SPAC22A12.16, Probable ATP-citrate synthase subunit 2, Schizosaccharomyces pombe

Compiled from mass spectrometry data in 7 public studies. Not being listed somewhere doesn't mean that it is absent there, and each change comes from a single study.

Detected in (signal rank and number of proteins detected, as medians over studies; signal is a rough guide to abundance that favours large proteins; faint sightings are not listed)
- cultured cells [#150 of 1800 (4 studies, 94 to 160)]

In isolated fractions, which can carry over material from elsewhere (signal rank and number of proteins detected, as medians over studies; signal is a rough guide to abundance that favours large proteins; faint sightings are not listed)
- cultured cells, culture medium [#540 of 2800 (1 study)]

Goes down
- phosphate-free medium for 8 h vs before starvation — Schizosaccharomyces pombe whole-cell lysates — 1.5×
- phosphate-free medium for 12 h vs before starvation — Schizosaccharomyces pombe whole-cell lysates — 1.6×
- phosphate-free medium for 24 h vs before starvation — Schizosaccharomyces pombe whole-cell lysates — 1.9×

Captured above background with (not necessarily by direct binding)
- Epe1ΔN150-GFP pull-down vs untagged control — anti-GFP pull-downs from Schizosaccharomyces pombe cells — 3.3× (n=3)